**PI 42:10**

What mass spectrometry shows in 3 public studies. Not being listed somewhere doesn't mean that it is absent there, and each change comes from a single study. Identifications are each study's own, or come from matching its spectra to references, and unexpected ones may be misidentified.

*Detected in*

- kidney (Mus musculus) — 1 study
- blood plasma (Mus musculus) — 1 study
- retina (Mus musculus) — 1 study
- sciatic nerve (Mus musculus) — 1 study
- Neuro2A cells (Mus musculus) — 1 study
- cultured cells (Trypanosoma brucei brucei) — 1 study